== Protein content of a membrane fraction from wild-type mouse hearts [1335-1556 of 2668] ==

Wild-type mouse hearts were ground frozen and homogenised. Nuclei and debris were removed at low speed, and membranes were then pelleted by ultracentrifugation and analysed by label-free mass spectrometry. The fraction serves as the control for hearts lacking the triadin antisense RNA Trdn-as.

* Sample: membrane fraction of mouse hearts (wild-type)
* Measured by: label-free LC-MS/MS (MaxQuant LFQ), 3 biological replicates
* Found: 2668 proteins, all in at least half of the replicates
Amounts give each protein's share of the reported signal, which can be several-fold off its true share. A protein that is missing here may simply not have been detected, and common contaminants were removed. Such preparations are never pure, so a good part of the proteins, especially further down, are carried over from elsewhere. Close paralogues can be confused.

[Pyruvate dehydrogenase (acetyl-transferring)] kinase isozyme 1, mitochondrial (Pdk1) [Q8BFP9]: 54 ppm; Neuroplastin (Nptn) [P97300]: 53 ppm; Sodium-dependent phosphate transporter 2 (Slc20a2) [Q80UP8]: 53 ppm; Heat shock protein beta-7 (Hspb7) [P35385]: 53 ppm; Dynein light chain roadblock-type 1 (Dynlrb1) [P62627]: 53 ppm; Myoferlin (Myof) [Q69ZN7]: 53 ppm; Endoplasmic reticulum membrane protein complex subunit 7 (Emc7) [Q9EP72]: 53 ppm; Myosin, light chain 12A, regulatory, non-sarcomeric (Myl12a) [Q6ZWQ9]: 53 ppm.
Small ribosomal subunit protein mS35 (Mrps35) [Q8BJZ4]: 53 ppm; Ras-related protein Rab-22A (Rab22a) [P35285]: 53 ppm; Phosphofurin acidic cluster sorting protein 1 (Pacs1) [Q8K212]: 53 ppm; Polyadenylate-binding protein 1 (Pabpc1) [P29341]: 53 ppm; Fatty acid-binding protein 5 (Fabp5) [Q05816]: 53 ppm; Phosphorylase b kinase regulatory subunit beta (Phkb) [Q7TSH2]: 53 ppm; Guanine nucleotide-exchange factor SEC12 (Preb) [Q9WUQ2]: 53 ppm; Coronin-6 (Coro6) [Q920M5]: 53 ppm.
RNA-binding protein Musashi homolog 2 (Msi2) [Q920Q6]: 52 ppm; Cytosol aminopeptidase (Lap3) [Q9CPY7]: 52 ppm; Cytochrome b-245 chaperone 1 (Cybc1) [Q3TYS2]: 52 ppm; Peptidyl-prolyl cis-trans isomerase FKBP8 (Fkbp8) [O35465]: 52 ppm; aldose reductase (Akr1b10) [D3Z494]: 52 ppm; Thioredoxin domain-containing protein 5 (Txndc5) [Q91W90]: 52 ppm; Transmembrane emp24 domain-containing protein 5 (Tmed5) [Q9CXE7]: 52 ppm; Low affinity immunoglobulin gamma Fc region receptor II (Fcgr2) [P08101]: 52 ppm.
Eukaryotic translation initiation factor 3 subunit B (Eif3b) [Q8JZQ9]: 52 ppm; D-dopachrome decarboxylase (Ddt) [O35215]: 52 ppm; Large ribosomal subunit protein bL35m (Mrpl35) [Q9CQL6]: 52 ppm; Eukaryotic translation initiation factor 4E (Eif4e) [P63073]: 51 ppm; Muscular LMNA-interacting protein (Mlip) [Q5FW52]: 51 ppm; Disheveled-associated activator of morphogenesis 1 (Daam1) [Q8BPM0]: 51 ppm; Vacuolar protein sorting-associated protein 35 (Vps35) [Q9EQH3]: 51 ppm; Glycerol-3-phosphate dehydrogenase 1-like protein (Gpd1l) [Q3ULJ0]: 51 ppm.
3-beta-hydroxysteroid-Delta(8),Delta(7)-isomerase (Ebp) [P70245]: 51 ppm; D-glutamate cyclase, mitochondrial (Dglucy) [Q8BH86]: 51 ppm; Hyccin (Hycc1) [Q6P9N1]: 51 ppm; Vesicle transport protein SEC20 (Bnip1) [Q6QD59]: 51 ppm; Myosin-10 (Myh10) [Q61879]: 50 ppm; Protein-L-isoaspartate(D-aspartate) O-methyltransferase (Pcmt1) [P23506]: 50 ppm; Protein unc-45 homolog B (Unc45b) [Q8CGY6]: 50 ppm; Filamin-C (Flnc) [Q8VHX6]: 50 ppm.
Small ribosomal subunit protein mS33 (Mrps33) [Q9D2R8]: 50 ppm; Protein S100-A13 (S100a13) [P97352]: 50 ppm; Putative phospholipase B-like 2 (Plbd2) [Q3TCN2]: 50 ppm; Thioredoxin-related transmembrane protein 4 (Tmx4) [Q8C0L0]: 50 ppm; Rho-related GTP-binding protein RhoG (Rhog) [P84096]: 50 ppm; Calcium/calmodulin-dependent protein kinase type II subunit gamma (Camk2g) [Q923T9]: 50 ppm; Microtubule-associated protein RP/EB family member 2 (Mapre2) [Q8R001]: 50 ppm; GrpE protein homolog 1, mitochondrial (Grpel1) [Q99LP6]: 50 ppm.
Alkyldihydroxyacetonephosphate synthase, peroxisomal (Agps) [Q8C0I1]: 50 ppm; Complement component receptor 1-like protein (Cr1l) [Q64735]: 49 ppm; Xaa-Arg dipeptidase (Pm20d2) [A3KG59]: 49 ppm; BAG family molecular chaperone regulator 3 (Bag3) [Q9JLV1]: 49 ppm; Cytochrome c oxidase assembly factor 7 (Coa7) [Q921H9]: 49 ppm; AMP deaminase 3 (Ampd3) [O08739]: 49 ppm; Large ribosomal subunit protein mL40 (Mrpl40) [Q9Z2Q5]: 49 ppm; Protein MIX23 (Mix23) [Q8R3Q6]: 49 ppm.
Eukaryotic peptide chain release factor subunit 1 (Etf1) [Q8BWY3]: 49 ppm; Eukaryotic translation initiation factor 3 subunit F (Eif3f) [Q9DCH4]: 49 ppm; Annexin A11 (Anxa11) [P97384]: 49 ppm; Serine/threonine-protein phosphatase 2A catalytic subunit alpha isoform (Ppp2ca) [P63330]: 49 ppm; Transmembrane emp24 domain-containing protein 2 (Tmed2) [Q9R0Q3]: 49 ppm; Sec1 family domain-containing protein 1 (Scfd1) [Q8BRF7]: 49 ppm; Reticulon-1 (Rtn1) [Q8K0T0]: 49 ppm; ATP-dependent RNA helicase SUPV3L1, mitochondrial (Supv3l1) [Q80YD1]: 48 ppm.
Protein NDRG1 (Ndrg1) [Q62433]: 48 ppm; Endoplasmic reticulum resident protein 44 (Erp44) [Q9D1Q6]: 48 ppm; Tyrosine-protein kinase Yes (Yes1) [Q04736]: 48 ppm; Signal transducer and activator of transcription 3 (Stat3) [P42227]: 48 ppm; Cell cycle control protein 50A (Tmem30a) [Q8VEK0]: 48 ppm; Probable ATP-dependent RNA helicase DDX6 (Ddx6) [P54823]: 48 ppm; Tetratricopeptide repeat protein 7B (Ttc7b) [E9Q6P5]: 48 ppm; Programmed cell death 6-interacting protein (Pdcd6ip) [Q9WU78]: 48 ppm.
Thioredoxin-like protein 1 (Txnl1) [Q8CDN6]: 48 ppm; Peptide deformylase, mitochondrial (Pdf) [S4R2K0]: 48 ppm; Annexin A7 (Anxa7) [Q07076]: 48 ppm; Maleylacetoacetate isomerase (Gstz1) [Q9WVL0]: 48 ppm; Calcium-independent phospholipase A2-gamma (Pnpla8) [Q8K1N1]: 48 ppm; Eukaryotic translation initiation factor 4 gamma 2 (Eif4g2) [Q62448]: 48 ppm; Polyribonucleotide nucleotidyltransferase 1, mitochondrial (Pnpt1) [Q8K1R3]: 48 ppm; cAMP-dependent protein kinase type II-alpha regulatory subunit (Prkar2a) [P12367]: 48 ppm.
ER membrane protein complex subunit 3 (Emc3) [Q99KI3]: 48 ppm; Type 2 phosphatidylinositol 4,5-bisphosphate 4-phosphatase (Pip4p2) [Q9CZX7]: 48 ppm; Small ribosomal subunit protein mS25 (Mrps25) [Q9D125]: 48 ppm; Dolichyl-diphosphooligosaccharide--protein glycosyltransferase subunit STT3A (Stt3a) [P46978]: 48 ppm; ER membrane protein complex subunit 1 (Emc1) [Q8C7X2]: 48 ppm; Small ribosomal subunit protein mS29 (Dap3) [Q9ER88]: 47 ppm; Small ribosomal subunit protein bS16m (Mrps16) [Q9CPX7]: 47 ppm; Small ribosomal subunit protein uS2m (Mrps2) [Q924T2]: 47 ppm.
GMP reductase 1 (Gmpr) [Q9DCZ1]: 47 ppm; EH domain-binding protein 1-like protein 1 (Ehbp1l1) [Q99MS7]: 47 ppm; Signal peptidase complex subunit 1 (Spcs1) [Q9D958]: 47 ppm; Emerin (Emd) [O08579]: 47 ppm; Prostaglandin G/H synthase 1 (Ptgs1) [P22437]: 47 ppm; Prostaglandin reductase 2 (Ptgr2) [Q8VDQ1]: 47 ppm; Tropomyosin beta chain (Tpm2) [P58774]: 47 ppm; Protein disulfide-isomerase TMX3 (Tmx3) [Q8BXZ1]: 47 ppm.
Glutaredoxin-related protein 5, mitochondrial (Glrx5) [Q80Y14]: 47 ppm; Large ribosomal subunit protein uL30m (Mrpl30) [Q9D7N6]: 47 ppm; Importin subunit beta-1 (Kpnb1) [P70168]: 46 ppm; Obg-like ATPase 1 (Ola1) [Q9CZ30]: 46 ppm; 14-3-3 protein eta (Ywhah) [P68510]: 46 ppm; Required for meiotic nuclear division protein 1 homolog (Rmnd1) [Q8CI78]: 46 ppm; CUGBP Elav-like family member 1 (Celf1) [P28659]: 46 ppm; Large ribosomal subunit protein mL64 (Gadd45gip1) [Q9CR59]: 46 ppm.
Alpha-N-acetylgalactosaminidase (Naga) [Q9QWR8]: 46 ppm; Mitochondrial peptide methionine sulfoxide reductase (Msra) [Q9D6Y7]: 46 ppm; Peroxisomal membrane protein PEX14 (Pex14) [Q9R0A0]: 46 ppm; Iron-sulfur cluster assembly 2 homolog, mitochondrial (Isca2) [Q9DCB8]: 46 ppm; COP9 signalosome complex subunit 3 (Cops3) [O88543]: 46 ppm; Transcription termination factor 2, mitochondrial (Mterf2) [Q8BKY8]: 45 ppm; Haloacid dehalogenase-like hydrolase domain-containing 5 (Hdhd5) [Q91WM2]: 45 ppm; Putative lipid scramblase CLPTM1 (Clptm1) [Q8VBZ3]: 45 ppm.
Catenin beta-1 (Ctnnb1) [Q02248]: 45 ppm; Heat shock protein beta-8 (Hspb8) [Q9JK92]: 45 ppm; Flavin reductase (NADPH) (Blvrb) [Q923D2]: 45 ppm; Dimethyladenosine transferase 1, mitochondrial (Tfb1m) [Q8JZM0]: 45 ppm; Annexin A1 (Anxa1) [P10107]: 45 ppm; Vacuolar protein sorting-associated protein 45 (Vps45) [P97390]: 45 ppm; Protein O-mannosyl-transferase TMTC3 (Tmtc3) [Q8BRH0]: 45 ppm; Nicotinamide/nicotinic acid mononucleotide adenylyltransferase 3 (Nmnat3) [Q99JR6]: 45 ppm.
Cytoglobin (Cygb) [Q9CX80]: 45 ppm; Regulator of nonsense transcripts 1 (Upf1) [Q9EPU0]: 45 ppm; Pleckstrin homology-like domain family B member 1 (Phldb1) [Q6PDH0]: 45 ppm; Plasmalemma vesicle-associated protein (Plvap) [Q91VC4]: 45 ppm; Protein MEMO1 (Memo1) [Q91VH6]: 45 ppm; Mitochondrial adenyl nucleotide antiporter SLC25A24 (Slc25a24) [Q8BMD8]: 44 ppm; Inhibitor of nuclear factor kappa-B kinase-interacting protein (Ikbip) [Q9DBZ1]: 44 ppm; T-cell immunomodulatory protein (Itfg1) [Q99KW9]: 44 ppm.
Syntaxin-16 (Stx16) [Q8BVI5]: 44 ppm; Muscleblind-like protein 2 (Mbnl2) [Q8C181]: 44 ppm; Eukaryotic translation initiation factor 3 subunit H (Eif3h) [Q91WK2]: 44 ppm; Mitochondrial potassium channel (Ccdc51) [Q3URS9]: 44 ppm; DnaJ homolog subfamily A member 1 (Dnaja1) [P63037]: 44 ppm; Voltage-dependent L-type calcium channel subunit alpha-1C (Cacna1c) [Q01815]: 44 ppm; Large ribosomal subunit protein uL11m (Mrpl11) [Q9CQF0]: 44 ppm; Glutathione S-transferase A4 (Gsta4) [P24472]: 44 ppm.
Multimerin-2 (Mmrn2) [A6H6E2]: 44 ppm; C-type mannose receptor 2 (Mrc2) [Q64449]: 44 ppm; Phospholipid-transporting ATPase IA (Atp8a1) [P70704]: 44 ppm; Elongation factor G, mitochondrial (Gfm1) [Q8K0D5]: 44 ppm; Protein HTATIP2 (Htatip2) [Q9Z2G9]: 44 ppm; Glucosidase 2 subunit beta (Prkcsh) [O08795]: 44 ppm; Tubulin beta-2A chain (Tubb2a/Tubb2b) [Q7TMM9]: 44 ppm; Glycylpeptide N-tetradecanoyltransferase 1 (Nmt1) [O70310]: 44 ppm.
Endothelin-converting enzyme 2 (Ece2/Eef1akmt4-Ece2) [B2RQR8]: 44 ppm; Small ribosomal subunit protein uS17m (Mrps17) [Q9CQE3]: 43 ppm; Cullin-2 (Cul2) [Q9D4H8]: 43 ppm; Myosin light chain 4 (Myl4) [P09541]: 43 ppm; Syntaxin-binding protein 1 (Stxbp1) [O08599]: 43 ppm; Phosphoglucomutase-like protein 5 (Pgm5) [Q8BZF8]: 43 ppm; Phenylalanine--tRNA ligase beta subunit (Farsb) [Q9WUA2]: 43 ppm; Large ribosomal subunit protein bL20m (Mrpl20) [Q9CQL4]: 43 ppm.
Importin-5 (Ipo5) [Q8BKC5]: 43 ppm; Protein lin-7 homolog C (Lin7c) [O88952]: 43 ppm; NADP-dependent malic enzyme (Me1) [P06801]: 43 ppm; Peroxiredoxin-like 2A (Prxl2a) [Q9CYH2]: 43 ppm; Interferon-inducible double-stranded RNA-dependent protein kinase activator A (Prkra) [Q9WTX2]: 43 ppm; Coiled-coil domain-containing protein 141 (Ccdc141) [E9Q8Q6]: 43 ppm; Acyl-protein thioesterase 1 (Lypla1) [P97823]: 43 ppm; eIF5-mimic protein 1 (Bzw2) [Q91VK1]: 43 ppm.
UBX domain-containing protein 4 (Ubxn4) [Q8VCH8]: 42 ppm; Small ribosomal subunit protein RACK1 (Rack1) [P68040]: 42 ppm; Myosin regulatory light chain 12B (Myl12b) [Q3THE2]: 42 ppm; DnaJ homolog subfamily B member 4 (Dnajb4) [Q9D832]: 42 ppm; E3 ubiquitin-protein ligase UBR4 (Ubr4) [A2AN08]: 42 ppm; COP9 signalosome complex subunit 1 (Gps1) [Q99LD4]: 42 ppm; Carboxylesterase 1C (Ces1c) [P23953]: 42 ppm; Eukaryotic initiation factor 4A-II (Eif4a2) [P10630]: 42 ppm.
Transmembrane protein 177 (Tmem177) [Q8BPE4]: 42 ppm; 2',3'-cyclic-nucleotide 3'-phosphodiesterase (Cnp) [P16330]: 42 ppm; Mitochondrial dicarboxylate carrier (Slc25a10) [Q9QZD8]: 42 ppm; Major prion protein (Prnp) [P04925]: 42 ppm; Ras-related protein Rab-3D (Rab3d) [P35276]: 42 ppm; Microtubule-associated tumor suppressor candidate 2 homolog (Mtus2) [Q3UHD3]: 42 ppm; Large ribosomal subunit protein mL55 (Mrpl55) [Q9CZ83]: 42 ppm; LRP chaperone MESD (Mesd) [Q9ERE7]: 41 ppm.
Phospholipase B-like 1 (Plbd1) [Q8VCI0]: 41 ppm; Phosphatidylglycerophosphatase and protein-tyrosine phosphatase 1 (Ptpmt1) [Q66GT5]: 41 ppm; Tryptophan--tRNA ligase, cytoplasmic (Wars1) [P32921]: 41 ppm; Threonine--tRNA ligase 1, cytoplasmic (Tars1) [Q9D0R2]: 41 ppm; Amyloid beta precursor like protein 2 (Aplp2) [Q06335]: 41 ppm; Oxygen-dependent coproporphyrinogen-III oxidase, mitochondrial (Cpox) [P36552]: 41 ppm; 5'-nucleotidase (Nt5e) [Q61503]: 41 ppm; NAD-dependent protein deacylase sirtuin-5, mitochondrial (Sirt5) [Q8K2C6]: 41 ppm.
Tyrosine--tRNA ligase, cytoplasmic (Yars1) [Q91WQ3]: 41 ppm; Endophilin-B1 (Sh3glb1) [Q9JK48]: 41 ppm; FAS-associated factor 2 (Faf2) [Q3TDN2]: 41 ppm; Beta-taxilin (Txlnb) [Q8VBT1]: 41 ppm; ATP-binding cassette sub-family A member 9 (Abca9) [Q8K449]: 41 ppm; NADH dehydrogenase (ubiquinone) complex I, assembly factor 6 (Ndufaf6) [A2AIL4]: 40 ppm; CAP-Gly domain-containing linker protein 1 (Clip1) [Q922J3]: 40 ppm; Tubulin alpha-1A chain (Tuba1a/Tuba3a) [P68369]: 40 ppm.
Protein phosphatase PTC7 homolog (Pptc7) [Q6NVE9]: 40 ppm; Protein Niban 1 (Niban1) [Q3UW53]: 40 ppm; DnaJ homolog subfamily C member 3 (Dnajc3) [Q91YW3]: 40 ppm; T-complex protein 1 subunit beta (Cct2) [P80314]: 40 ppm; Tyrosine-protein kinase Lyn (Lyn) [P25911]: 40 ppm; NAD(P)H dehydrogenase [quinone] 1 (Nqo1) [Q64669]: 40 ppm; Actin-related protein 3 (Actr3) [Q99JY9]: 40 ppm; Cdc42 effector protein 1 (Cdc42ep1) [Q91W92]: 40 ppm.
Myomesin-1 (Myom1) [Q62234]: 40 ppm; Small ribosomal subunit protein uS9m (Mrps9) [Q9D7N3]: 40 ppm; Lipase maturation factor 2 (Lmf2) [Q8C3X8]: 40 ppm; Plasma protease C1 inhibitor (Serping1) [P97290]: 40 ppm; Calpastatin (Cast) [P51125]: 40 ppm; Serine/arginine-rich splicing factor 3 (Srsf3) [P84104]: 40 ppm; Interferon gamma induced GTPase (Igtp) [Q811M6]: 40 ppm; LIM and senescent cell antigen-like-containing domain protein (Lims1) [E9QP62]: 40 ppm.
Calcineurin B homologous protein 1 (Chp1) [P61022]: 40 ppm; ATP-dependent translocase ABCB1 (Abcb1a) [P21447]: 40 ppm; Laminin subunit alpha-2 (Lama2) [Q60675]: 40 ppm; B-cell receptor-associated protein 29 (Bcap29) [Q61334]: 40 ppm; F-actin-capping protein subunit alpha-1 (Capza1) [P47753]: 40 ppm; Deoxynucleoside triphosphate triphosphohydrolase SAMHD1 (Samhd1) [Q60710]: 40 ppm; Arf-GAP domain and FG repeat-containing protein 1 (Agfg1) [Q8K2K6]: 40 ppm; Dihydropteridine reductase (Qdpr) [Q8BVI4]: 39 ppm.
Glutaminase kidney isoform, mitochondrial (Gls) [D3Z7P3]: 39 ppm; Acetyl-CoA carboxylase 2 (Acacb) [E9Q4Z2]: 39 ppm; Guanine nucleotide-binding protein subunit alpha-13 (Gna13) [P27601]: 39 ppm; Guanine nucleotide-binding protein G(o) subunit alpha (Gnao1) [P18872]: 39 ppm; CD99 antigen-like protein 2 (Cd99l2) [Q8BIF0]: 39 ppm; Na(+)/H(+) exchange regulatory cofactor NHE-RF1 (Nherf1) [P70441]: 39 ppm.